Homo sapiens IFI30 (Gamma-interferon-inducible lysosomal thiol reductase) (entries 1 to 191 of 382)

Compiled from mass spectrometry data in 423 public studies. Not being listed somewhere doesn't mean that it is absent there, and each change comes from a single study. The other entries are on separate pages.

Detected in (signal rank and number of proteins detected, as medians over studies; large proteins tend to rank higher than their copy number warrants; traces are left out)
* circulating osteoprogenitor cells — rank 14 of 2900 (1 study)
* monocyte-derived macrophages — rank 92 of 4300 (9 studies, middle half 62 to 120)
* monocyte-derived mature dendritic cells (Homo sapiens with Human alphaherpesvirus 2) — rank 160 of 3900 (1 study)
* tumor-associated macrophages — rank 180 of 4700 (2 studies, 120 to 230)
* mature monocyte-derived dendritic cells (Homo sapiens with human herpesvirus 2) — rank 180 of 3800 (1 study)
* monocyte-derived dendritic cells — rank 140 of 2100 (1 study)
* mature monocyte-derived dendritic cells — rank 200 of 3800 (1 study)
* head and neck squamous cell carcinoma tumor — rank 340 of 9200 (1 study)
* monocyte-derived mature dendritic cells — rank 230 of 3900 (1 study)
* macrophages — rank 230 of 3600 (2 studies, 100 to 350)
* mature monocyte-derived dendritic cells (Homo sapiens with human herpesvirus 1) — rank 240 of 3800 (1 study)
* HMy2.C1R cells — rank 380 of 7700 (1 study)
* monocytes (Homo sapiens with Zika virus) — rank 230 of 2800 (1 study)
* Merkel cell carcinoma xenograft tumor (Homo sapiens with Mus musculus) — rank 500 of 11000 (1 study)
* stratum corneum — rank 290 of 3500 (1 study)
* monocytes — rank 270 of 3000 (3 studies, 220 to 1700)
* monocyte-derived mature dendritic cells (Homo sapiens with Human alphaherpesvirus 1) — rank 370 of 3900 (1 study)
* iPSC-derived macrophages — rank 440 of 5300 (3 studies, 280 to 1000)
* microglia — rank 560 of 7200 (1 study)
* peripheral blood AML blasts — rank 570 of 5500 (1 study)
* adrenal gland — rank 640 of 6300 (1 study)
* sweat — rank 260 of 920 (2 studies, 250 to 260)
* acute myeloid leukemia cells — rank 580 of 4300 (1 study)
* urine — rank 330 of 1300 (8 studies, middle half 220 to 520)
* iPSC-derived microglia — rank 790 of 6500 (3 studies, 30 to 2700)
* lung — rank 630 of 4000 (8 studies, middle half 360 to 1900)
* pancreatic tumor — rank 880 of 7600 (3 studies, 280 to 930)
* sputum — rank 410 of 1400 (2 studies, 250 to 570)
* adrenal medulla — rank 560 of 2400 (1 study)
* chorionic villus — rank 320 of 680 (1 study)
* jejunal mucosa — rank 1000 of 6400 (1 study)
* THP-1 macrophages — rank 880 of 4800 (9 studies, middle half 320 to 2600)
* THP-1 cells (Homo sapiens with Mycobacterium marinum) — rank 700 of 3100 (1 study)
* pleura — rank 1000 of 5500 (1 study)
* sonicate fluid — rank 610 of 1900 (2 studies, 440 to 780)
* vitreous humor — rank 340 of 560 (1 study)
* AMO-1 cells — rank 920 of 3900 (2 studies, 550 to 1300)
* ovarian tumor — rank 1400 of 7300 (3 studies, 1300 to 1400)
* NCI-H660 cells — rank 1600 of 9500 (1 study)
* metastatic tumor — rank 770 of 2100 (1 study)
* MUTZ-3 cells — rank 1100 of 4200 (1 study)
* colon mucosa — rank 990 of 3300 (3 studies, 710 to 2600)
* SD-1 cells — rank 1300 of 5700 (1 study)
* urinary bladder — rank 1200 of 4600 (1 study)
* peripheral blood leukemia cells — rank 1300 of 5600 (3 studies, 610 to 2000)
* SK-BR-3 cells — rank 1200 of 4500 (2 studies, 680 to 1800)
* tear fluid — rank 890 of 2400 (3 studies, 590 to 1800)
* bronchoalveolar lavage fluid — rank 810 of 2000 (3 studies, 310 to 2900)
* lymphoma cell lines — rank 1800 of 9100 (1 study)
* cerebrospinal fluid — rank 740 of 1600 (3 studies, 610 to 1000)
* PeTa cells — rank 1100 of 3700 (1 study)
* intestine — rank 880 of 2200 (1 study)
* Ramos cells — rank 1300 of 4500 (3 studies, 870 to 1600)
* lymph node — rank 890 of 2000 (1 study)
* patient-derived tumoroids — rank 1600 of 6600 (1 study)
* Huh7 cells (Homo sapiens with Dengue virus) — rank 860 of 1800 (1 study)
* jejunal enterocytes — rank 1600 of 6200 (1 study)
* THP-1 cells — rank 1300 of 3900 (5 studies, 140 to 2200)
* visceral adipose tissue — rank 830 of 1600 (1 study)
* colon — rank 1400 of 4600 (4 studies, 1000 to 2900)
* lung tumor — rank 1500 of 4700 (5 studies, 490 to 2800)
* LP-1 cells — rank 2000 of 8100 (1 study)
* high-grade glioma — rank 1500 of 4600 (1 study)
* skin-derived mast cells — rank 1400 of 4100 (1 study)
* ascending colon — rank 1100 of 2300 (1 study)
* colorectal tumor — rank 1400 of 3600 (4 studies, 550 to 1900)
* HepaRG cells — rank 1100 of 2200 (2 studies, 950 to 1200)
* nasal epithelium ALI culture — rank 1500 of 4300 (1 study)
* colon submucosa/wall — rank 1300 of 3000 (1 study)
* kidney — rank 1300 of 3100 (4 studies, 550 to 2000)
* U937 cells — rank 1600 of 4300 (4 studies, 1300 to 2000)
* bone marrow leukemic blasts — rank 1200 of 2200 (1 study)
* nasal epithelium ALI culture (Homo sapiens with Severe acute respiratory syndrome coronavirus 2) — rank 1600 of 4300 (1 study)
* CD34+ hematopoietic stem/progenitor cells — rank 2200 of 7000 (1 study)
* Huh7 cells — rank 2200 of 7200 (3 studies, 1200 to 3500)
* pancreatic neuroendocrine neoplasm — rank 2200 of 7000 (1 study)
* C1R cells — rank 1300 of 2200 (1 study)
* Huh7 cells (Homo sapiens with Poliovirus) — rank 1100 of 1800 (1 study)
* placental villi (Homo sapiens with Zika virus) — rank 1500 of 3200 (1 study)
* MM.1S cells — rank 2200 of 6400 (6 studies, 1100 to 5400)
* thyroid — rank 1200 of 1900 (1 study)
* intestinal epithelial cell monolayers — rank 2000 of 5500 (1 study)
* prostate — rank 1400 of 2500 (1 study)
* retinal pigment epithelium — rank 2300 of 7100 (1 study)
* placental villi — rank 1600 of 3200 (1 study)
* Huh7 cells (Homo sapiens with Zika virus) — rank 1200 of 1800 (1 study)
* mobilized peripheral blood CD34+ cells — rank 2600 of 8300 (1 study)
* T2 cells — rank 2000 of 4700 (1 study)
* WaGa cells (Homo sapiens with Merkel cell polyomavirus) — rank 1900 of 4200 (1 study)
* ovarian carcinoma — rank 1900 of 4400 (1 study)
* lymphoblastoid cells — rank 1700 of 3600 (2 studies, 1000 to 2400)
* epithelium overlying fibroblastic foci — rank 1500 of 2500 (1 study)
* jejunal enteroids — rank 2400 of 6700 (1 study)
* tonsil — rank 2100 of 5000 (1 study)
* skin — rank 1900 of 4200 (4 studies, 1200 to 2100)
* synovial membrane — rank 2400 of 7000 (1 study)
* QH cells — rank 1800 of 3500 (1 study)
* neutrophils — rank 1800 of 3800 (2 studies, 690 to 2900)
* intermediate monocytes — rank 1900 of 4100 (1 study)
* pancreatic cancer cells — rank 2400 of 6300 (1 study)
* lung adenocarcinoma cells — rank 2500 of 7100 (2 studies, 1300 to 3800)
* RPMI-8226 cells — rank 2100 of 4900 (3 studies, 210 to 3200)
* kidney cortex — rank 2100 of 4600 (2 studies, 1700 to 2400)
* MCF7 cells — rank 2500 of 6400 (11 studies, middle half 1800 to 2900)
* colorectal cancer organoids — rank 2500 of 6400 (1 study)
* thoracic aorta — rank 2600 of 6800 (1 study)
* adipose-derived stem cells — rank 1700 of 3100 (1 study)
* skin mast cells — rank 1700 of 2900 (1 study)
* breast tumor — rank 1600 of 2600 (4 studies, 760 to 1900)
* adipose tissue mast cells — rank 1700 of 3000 (1 study)
* JJN-3 cells — rank 3000 of 8400 (1 study)
* Hep3B2.1-7 cells — rank 2700 of 6600 (1 study)
* blood neutrophils — rank 2000 of 3900 (4 studies, 1400 to 2700)
* AML blasts — rank 2500 of 5800 (2 studies, 600 to 4400)
* thyroid gland — rank 2100 of 4000 (1 study)
* carotid atherosclerotic plaque — rank 2200 of 4400 (1 study)
* liver metastasis — rank 2900 of 7000 (1 study)
* uterine fluid — rank 1700 of 2400 (1 study)
* prostate tumor orthograft (Homo sapiens with Mus musculus) — rank 1900 of 3000 (1 study)
* TEX cells — rank 2900 of 6800 (1 study)
* K562 cells — rank 2900 of 7000 (5 studies, 1700 to 4100)
* SGBS preadipocytes — rank 1800 of 2600 (1 study)
* LS1034 cells — rank 3100 of 7900 (1 study)
* OCI-Ly1 cells — rank 3200 of 7900 (1 study)
* melanoma — rank 2800 of 6100 (2 studies, 1900 to 3700)
* hepatocytes — rank 2400 of 4500 (1 study)
* hepatocyte spheroids — rank 2100 of 3400 (2 studies, 1700 to 2500)
* oral squamous cell carcinoma — rank 2400 of 4600 (1 study)
* bone marrow plasma cells — rank 2600 of 4900 (2 studies, 1200 to 4000)
* low-density neutrophils — rank 2100 of 3200 (1 study)
* LS180 cells — rank 3800 of 11000 (1 study)
* Burkitt lymphoma tumor — rank 2600 of 4900 (1 study)
* liver — rank 2600 of 4900 (13 studies, middle half 1900 to 2700)
* enteroids — rank 3000 of 6300 (1 study)
* HCT116 cells — rank 3300 of 7500 (8 studies, middle half 2300 to 3900)
* MV4-11 cells — rank 3000 of 6300 (4 studies, 1200 to 5800)
* RS4;11 cells — rank 2900 of 5800 (1 study)
* SW1463 cells — rank 3500 of 8600 (1 study)
* VCaP cells — rank 3200 of 7100 (1 study)
* HAP1 cells — rank 3400 of 7600 (5 studies, 1400 to 5600)
* Caco-2 cells — rank 3000 of 6000 (2 studies, 2400 to 3600)
* Huh7 xenograft tumor (Homo sapiens with Mus musculus) — rank 2600 of 4400 (1 study)
* pancreatic stroma — rank 2800 of 5300 (1 study)
* KMS-34 cells — rank 2700 of 4700 (1 study)
* esophagus — rank 3100 of 5900 (2 studies, 2300 to 3800)
* prostate cancer organoids — rank 3400 of 7100 (1 study)
* NB4 cells — rank 2500 of 3800 (1 study)
* OE33 cells — rank 2500 of 3700 (1 study)
* tumor — rank 3200 of 6200 (1 study)
* PLB-985 cells — rank 3200 of 5900 (1 study)
* MM6 cells — rank 3200 of 5900 (1 study)
* BT-474 cells — rank 3700 of 8000 (2 studies, 2500 to 4900)
* SKM-1 cells — rank 3200 of 6000 (1 study)
* cervical squamous cell carcinoma cells — rank 3300 of 6300 (1 study)
* HaCaT cells (Homo sapiens with Human alphaherpesvirus 1) — rank 3400 of 6600 (1 study)
* MDA-MB-468 cells — rank 3500 of 6700 (3 studies, 560 to 3500)
* Mono-Mac-6 cells — rank 3300 of 6000 (1 study)
* JeKo-1 cells — rank 3100 of 5500 (1 study)
* primary hepatocytes — rank 3100 of 5400 (2 studies, 3000 to 3300)
* aortic valve — rank 2600 of 3800 (1 study)
* mammary epithelial and breast cancer cell lines — rank 2800 of 4300 (1 study)
* mammary xenograft tumor (Homo sapiens with Mus musculus) — rank 3900 of 8100 (1 study)
* Hs 578T cells — rank 3300 of 5800 (1 study)
* EOL-1 cells — rank 3300 of 5900 (1 study)
* leukemic stem/progenitor cells — rank 3900 of 7800 (1 study)
* kidney tubulointerstitium — rank 3700 of 6800 (1 study)
* peripheral blood mononuclear cells — rank 3600 of 6500 (2 studies, 2900 to 4300)
* gastric cancer cell lines — rank 3900 of 7500 (1 study)
* prostate cancer cells — rank 4200 of 8400 (2 studies, 3200 to 5200)
* HEK293 cells — rank 4000 of 7700 (9 studies, middle half 3800 to 5200)
* iPSC-derived retinal pigment epithelium — rank 4000 of 7600 (1 study)
* craniopharyngioma — rank 3400 of 5300 (1 study)
* U2OS cells — rank 4100 of 7500 (2 studies, 3400 to 4700)
* mesenchymal stem cells — rank 4000 of 7200 (2 studies, 3700 to 4200)
* hepatic stellate cells — rank 3800 of 6400 (1 study)
* CD4+ CAR-T cells — rank 3400 of 5100 (1 study)
* HEK293T cells — rank 4200 of 7600 (9 studies, middle half 3200 to 5300)
* breast — rank 3900 of 6600 (2 studies, 3700 to 4000)
* organotypic epidermis — rank 3900 of 6700 (1 study)
* OPM-2 cells — rank 4300 of 8100 (1 study)
* HepG2 cells — rank 4100 of 7200 (10 studies, middle half 3400 to 4400)
* PANC-1 cells — rank 4300 of 7800 (3 studies, 2600 to 5100)
* cultured cancer cells — rank 4500 of 8300 (1 study)
* A375 cells — rank 4300 of 7600 (2 studies, 3700 to 4900)
* SNU-423 cells — rank 4000 of 6600 (1 study)
* HMC3 cells — rank 4400 of 8100 (2 studies, 4400 to 4500)
* N/TERT-1 keratinocytes — rank 4100 of 6900 (1 study)
* medulloblastoma — rank 4300 of 7200 (1 study)
* HaCaT cells — rank 4500 of 8100 (2 studies, 3400 to 5600)
* SW480 cells — rank 4600 of 8200 (2 studies, 4100 to 5100)
* LS174T cells — rank 3900 of 6000 (1 study)